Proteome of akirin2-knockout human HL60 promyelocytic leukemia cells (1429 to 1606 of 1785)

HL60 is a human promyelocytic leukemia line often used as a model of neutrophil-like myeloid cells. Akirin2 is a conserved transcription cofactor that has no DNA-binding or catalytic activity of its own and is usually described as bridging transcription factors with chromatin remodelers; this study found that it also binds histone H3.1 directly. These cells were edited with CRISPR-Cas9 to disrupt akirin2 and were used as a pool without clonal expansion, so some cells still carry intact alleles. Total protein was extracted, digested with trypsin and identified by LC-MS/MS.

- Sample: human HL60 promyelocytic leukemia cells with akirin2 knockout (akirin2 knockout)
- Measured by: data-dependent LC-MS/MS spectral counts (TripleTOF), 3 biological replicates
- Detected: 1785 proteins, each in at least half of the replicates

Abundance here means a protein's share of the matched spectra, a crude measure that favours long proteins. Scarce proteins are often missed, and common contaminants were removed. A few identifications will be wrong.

| rank | gene | description | amount (ppm) | found in |
| --- | --- | --- | --- | --- |
| 1429 | KIF5B | Kinesin-1 heavy chain | 94 | 2/3 |
| 1430 | SUMO1P1/SUMO1 | Small ubiquitin-related modifier 5 | 94 | 2/3 |
| 1431 | PPIE | Peptidyl-prolyl cis-trans isomerase E | 94 | 2/3 |
| 1432 | EXOSC7 | Exosome complex component RRP42 | 94 | 3/3 |
| 1433 | LSM12 | Protein LSM12 | 94 | 3/3 |
| 1434 | EXOSC4 | Exosome complex component RRP41 | 93 | 3/3 |
| 1435 | TXN2 | Thioredoxin, mitochondrial | 93 | 3/3 |
| 1436 | CNN2 | Calponin-2 | 93 | 2/3 |
| 1437 | ACSL4 | Long-chain-fatty-acid--CoA ligase 4 | 93 | 2/3 |
| 1438 | SNRPGP15/SNRPG | Putative small nuclear ribonucleoprotein G-like protein 15 | 92 | 2/3 |
| 1439 | AP2B1 | AP-2 complex subunit beta | 91 | 2/3 |
| 1440 | CUTC | Copper homeostasis protein cutC homolog | 91 | 3/3 |
| 1441 | SBDS | Ribosome maturation protein SBDS | 91 | 3/3 |
| 1442 | MRPL22 | Large ribosomal subunit protein uL22m | 90 | 3/3 |
| 1443 | CWF19L1 | CWF19-like protein 1 | 88 | 2/3 |
| 1444 | LIMS1 | LIM and senescent cell antigen-like-containing domain protein 1 | 88 | 3/3 |
| 1445 | POFUT1 | GDP-fucose protein O-fucosyltransferase 1 | 88 | 3/3 |
| 1446 | PDCL3 | Phosducin-like protein 3 | 88 | 3/3 |
| 1447 | RSL24D1 | Probable ribosome biogenesis protein RLP24 | 88 | 3/3 |
| 1448 | KLC1 | Kinesin light chain 1 | 88 | 3/3 |
| 1449 | LPCAT2 | Lysophosphatidylcholine acyltransferase 2 | 88 | 3/3 |
| 1450 | MRPS27 | Small ribosomal subunit protein mS27 | 88 | 3/3 |
| 1451 | ARL2 | ADP-ribosylation factor-like protein 2 | 88 | 3/3 |
| 1452 | CTSS | Cathepsin S | 88 | 3/3 |
| 1453 | GALNT7 | N-acetylgalactosaminyltransferase 7 | 88 | 3/3 |
| 1454 | TMA16 | Translation machinery-associated protein 16 | 88 | 3/3 |
| 1455 | NDUFS5 | NADH dehydrogenase [ubiquinone] iron-sulfur protein 5 | 88 | 3/3 |
| 1456 | DDX50 | ATP-dependent RNA helicase DDX50 | 88 | 3/3 |
| 1457 | BLMH | Bleomycin hydrolase | 88 | 3/3 |
| 1458 | GLOD4 | Glyoxalase domain-containing protein 4 | 87 | 3/3 |
| 1459 | CARS1 | Cysteine--tRNA ligase, cytoplasmic | 87 | 2/3 |
| 1460 | CD47 | Leukocyte surface antigen CD47 | 87 | 2/3 |
| 1461 | POLDIP2 | Polymerase delta-interacting protein 2 | 86 | 3/3 |
| 1462 | NAPRT | Nicotinate phosphoribosyltransferase | 86 | 3/3 |
| 1463 | RPA2 | Replication protein A 32 kDa subunit | 86 | 3/3 |
| 1464 | ATP5ME | ATP synthase F(0) complex subunit e, mitochondrial | 86 | 3/3 |
| 1465 | BYSL | Bystin | 86 | 3/3 |
| 1466 | DDX27 | Probable ATP-dependent RNA helicase DDX27 | 85 | 3/3 |
| 1467 | TIPRL | TIP41-like protein | 85 | 3/3 |
| 1468 | MTHFD1L | Monofunctional C1-tetrahydrofolate synthase, mitochondrial | 85 | 3/3 |
| 1469 | QTRT1 | Queuine tRNA-ribosyltransferase catalytic subunit 1 | 85 | 3/3 |
| 1470 | KPNA3 | Importin subunit alpha-4 | 85 | 3/3 |
| 1471 | MRPL41 | Large ribosomal subunit protein mL41 | 85 | 3/3 |
| 1472 | MRPL16 | Large ribosomal subunit protein uL16m | 85 | 3/3 |
| 1473 | NMD3 | 60S ribosomal export protein NMD3 | 85 | 3/3 |
| 1474 | COX6B1 | Cytochrome c oxidase subunit 6B1 | 85 | 3/3 |
| 1475 | JPT2 | Jupiter microtubule associated homolog 2 | 85 | 3/3 |
| 1476 | LAMTOR5 | Ragulator complex protein LAMTOR5 | 85 | 3/3 |
| 1477 | AQR | RNA helicase aquarius | 85 | 3/3 |
| 1478 | WBP2 | WW domain-binding protein 2 | 84 | 2/3 |
| 1479 | METTL3 | N(6)-adenosine-methyltransferase catalytic subunit METTL3 | 84 | 2/3 |
| 1480 | RAD50 | DNA repair protein RAD50 | 84 | 2/3 |
| 1481 | ARHGAP4 | Rho GTPase-activating protein 4 | 84 | 2/3 |
| 1482 | MYG1 | MYG1 exonuclease | 84 | 2/3 |
| 1483 | CIAPIN1 | Anamorsin | 84 | 2/3 |
| 1484 | FAM114A2 | Protein FAM114A2 | 83 | 2/3 |
| 1485 | C9orf78 | Splicing factor C9orf78 | 83 | 2/3 |
| 1486 | CLPP | ATP-dependent Clp protease proteolytic subunit, mitochondrial | 83 | 2/3 |
| 1487 | WAS | Actin nucleation-promoting factor WAS | 83 | 2/3 |
| 1488 | NFATC2 | Nuclear factor of activated T-cells, cytoplasmic 2 | 83 | 3/3 |
| 1489 | CELF1 | CUGBP Elav-like family member 1 | 83 | 3/3 |
| 1490 | MRPS2 | Small ribosomal subunit protein uS2m | 83 | 3/3 |
| 1491 | PCYT2 | Ethanolamine-phosphate cytidylyltransferase | 83 | 3/3 |
| 1492 | NDUFS6 | NADH dehydrogenase [ubiquinone] iron-sulfur protein 6, mitochondrial | 83 | 3/3 |
| 1493 | WBP11 | WW domain-binding protein 11 | 83 | 3/3 |
| 1494 | DRG2 | Developmentally-regulated GTP-binding protein 2 | 83 | 3/3 |
| 1495 | PTCD3 | Small ribosomal subunit protein mS39 | 83 | 3/3 |
| 1496 | MRPL48 | Large ribosomal subunit protein mL48 | 83 | 3/3 |
| 1497 | LSM1 | U6 snRNA-associated Sm-like protein LSm1 | 83 | 3/3 |
| 1498 | DOCK8 | Dedicator of cytokinesis protein 8 | 82 | 2/3 |
| 1499 | RHOT2 | Mitochondrial Rho GTPase 2 | 82 | 2/3 |
| 1500 | GFPT1 | Glutamine--fructose-6-phosphate aminotransferase [isomerizing] 1 | 82 | 2/3 |
| 1501 | VPS26B | Vacuolar protein sorting-associated protein 26B | 82 | 2/3 |
| 1502 | AP3M1 | AP-3 complex subunit mu-1 | 82 | 2/3 |
| 1503 | CHMP2A | Charged multivesicular body protein 2a | 82 | 2/3 |
| 1504 | KIF21B | Kinesin-like protein KIF21B | 81 | 2/3 |
| 1505 | TXLNA | Alpha-taxilin | 81 | 2/3 |
| 1506 | SEC16A | Protein transport protein Sec16A | 80 | 2/3 |
| 1507 | CGGBP1 | CGG triplet repeat-binding protein 1 | 79 | 2/3 |
| 1508 | FAM120A | Constitutive coactivator of PPAR-gamma-like protein 1 | 78 | 2/3 |
| 1509 | KRR1 | KRR1 small subunit processome component homolog | 78 | 3/3 |
| 1510 | SDF2L1 | Stromal cell-derived factor 2-like protein 1 | 78 | 3/3 |
| 1511 | MAGOHB | Protein mago nashi homolog 2 | 78 | 3/3 |
| 1512 | POLD2 | DNA polymerase delta subunit 2 | 78 | 3/3 |
| 1513 | FAM162A | Protein FAM162A | 77 | 3/3 |
| 1514 | LARP7 | La-related protein 7 | 77 | 3/3 |
| 1515 | PBDC1 | Protein PBDC1 | 77 | 3/3 |
| 1516 | ZW10 | Centromere/kinetochore protein zw10 homolog | 77 | 3/3 |
| 1517 | MRPL44 | Large ribosomal subunit protein mL44 | 77 | 3/3 |
| 1518 | CPSF1 | Cleavage and polyadenylation specificity factor subunit 1 | 77 | 3/3 |
| 1519 | DPP7 | Dipeptidyl peptidase 2 | 76 | 3/3 |
| 1520 | SUPT6H | Transcription elongation factor SPT6 | 75 | 2/3 |
| 1521 | FNTA | Protein farnesyltransferase/geranylgeranyltransferase type-1 subunit alpha | 75 | 2/3 |
| 1522 | CLTA | Clathrin light chain A | 75 | 2/3 |
| 1523 | NFKB1 | Nuclear factor NF-kappa-B p105 subunit | 75 | 3/3 |
| 1524 | PIK3AP1 | Phosphoinositide 3-kinase adapter protein 1 | 75 | 3/3 |
| 1525 | SEC24C | Protein transport protein Sec24C | 74 | 3/3 |
| 1526 | CYB5B | Cytochrome b5 type B | 74 | 3/3 |
| 1527 | LYPLA2 | Acyl-protein thioesterase 2 | 74 | 3/3 |
| 1528 | PSMG4 | Proteasome assembly chaperone 4 | 74 | 3/3 |
| 1529 | TIMM8A | Mitochondrial import inner membrane translocase subunit Tim8 A | 74 | 3/3 |
| 1530 | DYNLRB1 | Dynein light chain roadblock-type 1 | 74 | 3/3 |
| 1531 | UTP18 | U3 small nucleolar RNA-associated protein 18 homolog | 74 | 3/3 |
| 1532 | GTF3C5 | General transcription factor 3C polypeptide 5 | 74 | 3/3 |
| 1533 | RPL7L1 | Ribosomal protein uL30-like | 74 | 3/3 |
| 1534 | RAB8A | Ras-related protein Rab-8A | 73 | 2/3 |
| 1535 | PYCR1 | Pyrroline-5-carboxylate reductase 1, mitochondrial | 73 | 2/3 |
| 1536 | DNAJC11 | DnaJ homolog subfamily C member 11 | 73 | 2/3 |
| 1537 | STXBP3 | Syntaxin-binding protein 3 | 72 | 3/3 |
| 1538 | TM9SF3 | Transmembrane 9 superfamily member 3 | 72 | 3/3 |
| 1539 | TMEM33 | Transmembrane protein 33 | 72 | 3/3 |
| 1540 | GLB1 | Beta-galactosidase | 72 | 3/3 |
| 1541 | AAAS | Aladin | 72 | 3/3 |
| 1542 | PCID2 | PCI domain-containing protein 2 | 72 | 3/3 |
| 1543 | DCUN1D5 | DCN1-like protein 5 | 72 | 3/3 |
| 1544 | COPS6 | COP9 signalosome complex subunit 6 | 72 | 3/3 |
| 1545 | TP53RK | EKC/KEOPS complex subunit TP53RK | 72 | 3/3 |
| 1546 | DYNC1I2 | Cytoplasmic dynein 1 intermediate chain 2 | 72 | 3/3 |
| 1547 | TBL1XR1 | F-box-like/WD repeat-containing protein TBL1XR1 | 72 | 3/3 |
| 1548 | SEPHS1 | Selenide, water dikinase 1 | 72 | 3/3 |
| 1549 | CSTF2/CSTF2T | Cleavage stimulation factor subunit 2 | 72 | 3/3 |
| 1550 | SKP1 | S-phase kinase-associated protein 1 | 72 | 3/3 |
| 1551 | IMP3 | U3 small nucleolar ribonucleoprotein protein IMP3 | 72 | 3/3 |
| 1552 | FN3KRP | Ketosamine-3-kinase | 72 | 3/3 |
| 1553 | DNPEP | Aspartyl aminopeptidase | 71 | 2/3 |
| 1554 | NT5C2 | Cytosolic purine 5'-nucleotidase | 71 | 2/3 |
| 1555 | ARHGEF6 | Rho guanine nucleotide exchange factor 6 | 71 | 2/3 |
| 1556 | PCM1 | Pericentriolar material 1 protein | 71 | 2/3 |
| 1557 | NUFIP2 | FMR1-interacting protein NUFIP2 | 71 | 2/3 |
| 1558 | NGLY1 | Peptide-N(4)-(N-acetyl-beta-glucosaminyl)asparagine amidase | 71 | 2/3 |
| 1559 | STUB1 | E3 ubiquitin-protein ligase CHIP | 71 | 2/3 |
| 1560 | EEFSEC | Selenocysteine-specific elongation factor | 71 | 2/3 |
| 1561 | MPP1 | 55 kDa erythrocyte membrane protein | 71 | 2/3 |
| 1562 | PTBP3 | Polypyrimidine tract-binding protein 3 | 70 | 2/3 |
| 1563 | OXSR1 | Serine/threonine-protein kinase OSR1 | 70 | 2/3 |
| 1564 | P4HA1 | Prolyl 4-hydroxylase subunit alpha-1 | 70 | 2/3 |
| 1565 | PAFAH1B1 | Platelet-activating factor acetylhydrolase IB subunit beta | 70 | 3/3 |
| 1566 | TFG | Protein TFG | 70 | 3/3 |
| 1567 | MRPL11 | Large ribosomal subunit protein uL11m | 70 | 3/3 |
| 1568 | RFC2 | Replication factor C subunit 2 | 69 | 2/3 |
| 1569 | MAPRE2 | Microtubule-associated protein RP/EB family member 2 | 69 | 2/3 |
| 1570 | GTF2B | Transcription initiation factor IIB | 69 | 2/3 |
| 1571 | EDF1 | Endothelial differentiation-related factor 1 | 69 | 2/3 |
| 1572 | GALNT2 | Polypeptide N-acetylgalactosaminyltransferase 2 | 69 | 2/3 |
| 1573 | AP1G1 | AP-1 complex subunit gamma-1 | 67 | 2/3 |
| 1574 | MESD | LRP chaperone MESD | 67 | 2/3 |
| 1575 | ARL6IP5 | PRA1 family protein 3 | 67 | 2/3 |
| 1576 | DPF2 | Zinc finger protein ubi-d4 | 67 | 2/3 |
| 1577 | PPIL3 | Peptidyl-prolyl cis-trans isomerase-like 3 | 66 | 2/3 |
| 1578 | FAHD2A | Oxaloacetate tautomerase FAHD2A, mitochondrial | 66 | 2/3 |
| 1579 | MRPL23 | Large ribosomal subunit protein uL23m | 66 | 2/3 |
| 1580 | RBM4B/RBM4 | RNA-binding protein 4B | 64 | 3/3 |
| 1581 | UCK2 | Uridine-cytidine kinase 2 | 64 | 3/3 |
| 1582 | MRPL27 | Large ribosomal subunit protein bL27m | 64 | 3/3 |
| 1583 | ADPGK | ADP-dependent glucokinase | 64 | 3/3 |
| 1584 | PAPOLA | Poly(A) polymerase alpha | 64 | 3/3 |
| 1585 | CUL4A | Cullin-4A | 64 | 3/3 |
| 1586 | RNASE3 | Eosinophil cationic protein | 64 | 3/3 |
| 1587 | MRPL53 | Large ribosomal subunit protein mL53 | 64 | 3/3 |
| 1588 | CIAO2A | Cytosolic iron-sulfur assembly component 2A | 63 | 3/3 |
| 1589 | RETN | Resistin | 63 | 3/3 |
| 1590 | ADGRE5 | Adhesion G protein-coupled receptor E5 | 63 | 3/3 |
| 1591 | EXOSC8 | Exosome complex component RRP43 | 63 | 2/3 |
| 1592 | PEPD | Xaa-Pro dipeptidase | 63 | 2/3 |
| 1593 | CHURC1 | Protein Churchill | 62 | 2/3 |
| 1594 | POLR2L | DNA-directed RNA polymerases I, II, and III subunit RPABC5 | 62 | 2/3 |
| 1595 | HYPK | Huntingtin-interacting protein K | 62 | 2/3 |
| 1596 | TNKS2 | Poly [ADP-ribose] polymerase tankyrase-2 | 61 | 3/3 |
| 1597 | RBPJ | Recombining binding protein suppressor of hairless | 61 | 3/3 |
| 1598 | CPSF3 | Cleavage and polyadenylation specificity factor subunit 3 | 61 | 3/3 |
| 1599 | RUNX1 | Runt-related transcription factor 1 | 61 | 3/3 |
| 1600 | LRPAP1 | Alpha-2-macroglobulin receptor-associated protein | 61 | 3/3 |
| 1601 | RAB5B | Ras-related protein Rab-5B | 61 | 3/3 |
| 1602 | MTA1 | Metastasis-associated protein MTA1 | 61 | 3/3 |
| 1603 | STAT1 | Signal transducer and activator of transcription 1-alpha/beta | 61 | 3/3 |
| 1604 | NDUFB4 | NADH dehydrogenase [ubiquinone] 1 beta subcomplex subunit 4 | 61 | 3/3 |
| 1605 | ZC3HAV1 | Zinc finger CCCH-type antiviral protein 1 | 61 | 3/3 |
| 1606 | RASA3 | Ras GTPase-activating protein 3 | 61 | 3/3 |